**C19orf12 (Protein C19orf12) in Homo sapiens**

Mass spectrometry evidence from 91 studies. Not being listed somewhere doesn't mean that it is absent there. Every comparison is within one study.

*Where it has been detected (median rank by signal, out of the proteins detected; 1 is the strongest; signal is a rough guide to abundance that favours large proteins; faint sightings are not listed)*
iPSC-derived dopaminergic neurons [no. 1600 of 8800 (1 study)]
jejunal enterocytes [no. 2000 of 6200 (1 study)]
cultured adipocytes [no. 2100 of 6000 (1 study)]
induced neurons [no. 2800 of 7600 (3 studies, 2100 to 5900)]
breast [no. 2800 of 7300 (1 study)]
melanoma cells [no. 2800 of 7400 (1 study)]
hepatocytes [no. 2200 of 4200 (2 studies, 2000 to 2400)]
NIH:OVCAR-3 cells [no. 2400 of 4900 (1 study)]
differentiated neural progenitor cells [no. 2700 of 5900 (1 study)]
frontal cortex [no. 2700 of 5500 (2 studies)]
jejunal mucosa [no. 3000 of 6400 (1 study)]
embryonic stem cells [no. 3300 of 7200 (1 study)]
liver [no. 2800 of 5100 (9 studies, middle half 2600 to 3300)]
iPSC-derived neurons [no. 3500 of 7600 (2 studies, 3400 to 3600)]
iPSC-derived macrophages [no. 2500 of 3700 (1 study)]
gingival fibroblasts (Homo sapiens with Human alphaherpesvirus 1) [no. 3100 of 5200 (1 study)]
coronary artery smooth muscle cells [no. 2600 of 3800 (1 study)]
SK-N-BE(2) cells [no. 3800 of 7600 (1 study)]
A2780 cells [no. 4000 of 7300 (1 study)]
HT-1080 cells [no. 3400 of 5000 (1 study)]
HEK293 cells [no. 4200 of 7700 (2 studies, 4000 to 4400)]
KURAMOCHI cells [no. 3400 of 5100 (1 study)]
temporal cortex [no. 3500 of 5300 (1 study)]
IMR-90 cells [no. 4200 of 7500 (1 study)]
A549 cells [no. 4300 of 7800 (6 studies, 2700 to 6100)]
interventricular septum [no. 3800 of 5400 (1 study)]
MEG-01 cells [no. 4400 of 7400 (1 study)]
NCI-H2030 cells [no. 4100 of 6200 (1 study)]
PC-3 cells [no. 5000 of 9000 (1 study)]
MDA-MB-231 cells [no. 5200 of 9500 (2 studies, 4100 to 6400)]
LPS141 cells [no. 4400 of 6600 (1 study)]
HEK293 Flp-In cells [no. 5000 of 8400 (1 study)]
K562 cells [no. 4800 of 7800 (2 studies, 4300 to 5400)]
white matter [no. 4600 of 6900 (1 study)]
U2OS cells [no. 4900 of 7600 (3 studies, 3300 to 5000)]
cholangiocytes [no. 4900 of 7500 (1 study)]
cerebral organoids [no. 4900 of 7300 (2 studies, 4600 to 5200)]
HEK293T cells [no. 4900 of 7400 (1 study)]
HepG2 cells [no. 5200 of 8200 (4 studies, 4600 to 5700)]
lymphoma cell lines [no. 5600 of 9100 (1 study)]
lung endothelial cells [no. 5400 of 8500 (1 study)]
Huh7 cells [no. 6000 of 10000 (2 studies, 5000 to 7100)]
SW480 cells [no. 5500 of 8500 (1 study)]
liver endothelial cells [no. 5500 of 8400 (1 study)]
ovarian tumor [no. 5700 of 8900 (1 study)]
aortic endothelial cells [no. 5600 of 8600 (1 study)]
OPM-2 cells [no. 5600 of 8100 (1 study)]
cardiac endothelial cells [no. 5800 of 8400 (1 study)]
PANC-1 cells [no. 5900 of 8600 (1 study)]
PSN1 cells [no. 6100 of 8900 (1 study)]
SK-MEL-28 cells [no. 6800 of 11000 (1 study)]
1321N1 cells [no. 7500 of 11000 (1 study)]

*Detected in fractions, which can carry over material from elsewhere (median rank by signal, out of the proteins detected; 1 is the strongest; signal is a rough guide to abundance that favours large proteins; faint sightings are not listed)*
P493-6 cells, membranes [no. 460 of 2700 (1 study)]

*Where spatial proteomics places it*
cytosol [SGBS adipocytes, SGBS preadipocytes]
cytoplasm [liver]

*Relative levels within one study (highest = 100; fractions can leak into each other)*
HCC1569 cells 100, HCC1187 cells 34, BT-549 cells 33, HCC70 cells 31, down to HCC1937 cells 23
MDA-MB-157 cells 100, BT-20 cells 45, HCC1143 cells 43, SUM149PT cells 43, down to T47D cells 27
HCC1599 cells 100, BT-549 cells 49, MDA-MB-231 cells 40, MDA-MB-468 cells 37, down to HCC2157 cells 26
hepatocytes 100, Kupffer cells 4
TALL-104 cells 100, COG-LL-355h cells 92, ALL-PO cells 83, COG-LL-394h cells 76, down to MOLT-3 cells 41
adipocytes 100, white adipose tissue 40, stromal vascular fraction 11

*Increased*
influenza A virus infection (18 h) vs mock, in human A549 cells: 1.9-fold (n=3)
cortical organoids (BrainPhys medium) vs undifferentiated iPSCs, in 10-week cortical organoids differentiated from human induced pluripotent stem cells vs human induced pluripotent stem cells (UCLiOO017-A-1 line): quantified only in BrainPhys organoid (n=3)
14 days of differentiation (PBS) vs undifferentiated, in human neural stem cells differentiated in culture for 14 days vs human neural stem cells in culture: 2-fold (n=3)
rosiglitazone vs solvent control, in adipocytes differentiated in culture from stromal vascular fraction cells of human subcutaneous adipose tissue: 15-fold (n=7)
TGFB1 (10 ng/mL, 48 h) vs untreated, in human HCCLM3 hepatocellular carcinoma cells: 1.8-fold (n=3)
Inflachromene (5 days) vs untreated, in proliferative early-passage human IMR90 lung fibroblasts: 2.9-fold (n=3)
serum starvation (0.01% FBS, 1 day) vs complete medium, in proliferative early-passage human IMR90 lung fibroblasts: 1.5-fold (n=3)
Ngn2-induced neurons (18 days) vs hiPSCs, in human hiPSC-derived Ngn2-induced neurons vs human hiPSCs: 14-fold (n=2)
day 7 of neuronal induction vs undifferentiated iPSCs, in human iPSC-derived cells carrying doxycycline-inducible NGN2, cultured feeder-free: 11-fold (n=3)
day 14 of neuronal induction vs undifferentiated iPSCs, in human iPSC-derived cells carrying doxycycline-inducible NGN2, cultured feeder-free: 14-fold (n=3)
day 13 of differentiation vs day 0 iPSCs, in human Ff-I01 iPSCs differentiated into hepatocyte-like cells in 2D culture: 1.7-fold (n=3)
day 17 of differentiation vs day 0 iPSCs, in human Ff-I01 iPSCs differentiated into hepatocyte-like cells in 2D culture: 2.5-fold (n=2)
day 21 of differentiation vs day 0 iPSCs, in human Ff-I01 iPSCs differentiated into hepatocyte-like cells in 2D culture: 6.5-fold (n=3)
apical-out suspension culture vs Matrigel culture, both in differentiation medium for 6 days, in human jejunal enteroids derived from adult stem cells: 2.7-fold (n=4)
LNCaP prostate cancer cells vs benign RWPE-1 cells, both in MEM, in human LNCaP prostate cancer cells vs human RWPE-1 benign prostate epithelial cells: 2.1-fold (n=3)
10 nM R1881 vs ethanol vehicle, in human LNCaP cells grown in charcoal-stripped serum medium: 1.5-fold (n=3)
day 15 of differentiation vs day 0, wild type, in human LUHMES cells differentiated towards neurons in culture: quantified only in WT day 15 (n=3)
palbociclib (7 days) vs DMSO, in serum-containing medium, in human MDA-MB-231 breast cancer cells: 1.6-fold (n=2)
palbociclib (7 days) vs DMSO, serum-free medium for the last 24 h, in human MDA-MB-231 breast cancer cells: 1.6-fold (n=3)
EZH2 inhibitor vs DMSO, in human OCI-Ly18 diffuse large B cell lymphoma cells: 1.6-fold (n=4)
RMC-7977 (168 h) vs DMSO, in human PANC-1 pancreatic cancer cells: 1.6-fold (n=3)
rosiglitazone vs DMSO (8 days), in in vitro differentiated human SGBS adipocytes: 2.4-fold (n=3)
10 µM TBBPA vs DMSO (8 days), in in vitro differentiated human SGBS adipocytes: 1.6-fold (n=4)
10 µM TBBPS vs DMSO (8 days), in in vitro differentiated human SGBS adipocytes: 3.8-fold (n=4)
10 µM TCBPS vs DMSO (8 days), in in vitro differentiated human SGBS adipocytes: 3-fold (n=4)
differentiation for 10 days vs undifferentiated, wild type, in human SH-SY5Y neuroblastoma cells: 1.8-fold (n=3)
DOT1L inhibitor plus EZH2 inhibitor vs DMSO, in human SU-DHL-6 diffuse large B cell lymphoma cells: 1.6-fold (n=4)

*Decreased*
triple-negative breast tumor vs matched adjacent non-tumor tissue, in surgically resected breast tissue from patients with triple-negative breast cancer: 1.9-fold (n=9)
iPSC 201B7 vs parental dermal fibroblasts, in human induced pluripotent stem cells 201B7 vs human dermal fibroblasts HDF1388 in culture: 3.1-fold (n=3)
day 7 of differentiation vs day 0 iPSCs, in human Ff-I01 iPSCs differentiated into hepatocyte-like cells in 2D culture: 1.6-fold (n=3)
activation for 6 h vs unstimulated, in human Jurkat T cells: 3-fold (n=3)
activation for 18 h vs unstimulated, in human Jurkat T cells: 2.4-fold (n=3)
CDS2 knockout vs control sgRNA, in human K562 leukemia cells: 1.9-fold (n=4)
compound T (48 h) vs DMSO, in human LNCaP cells: 1.6-fold (n=3)
day 59 duct-like organoids vs day 13 pancreatic progenitors, in pancreatic cells differentiated in vitro from human embryonic stem cell line HUES8: 1.4-fold (n=3)

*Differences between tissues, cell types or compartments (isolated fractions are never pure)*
primary adipocytes vs stromal vascular fraction, in Homo sapiens: 9.2-fold higher (n=7)
nucleus vs cytosol, resting cells, in Homo sapiens CD4+ T cells: 1.7-fold lower (n=3)
membrane/organelle fraction vs cytosol, resting cells, in Homo sapiens CD4+ T cells: 1.9-fold lower (n=3)
KURAMOCHI vs NIHOVCAR3 cells, in Homo sapiens: 1.9-fold lower (n=6)
liver sinusoidal endothelial cells vs hepatocytes, in Homo sapiens: quantified only in Hepatocytes (n=3)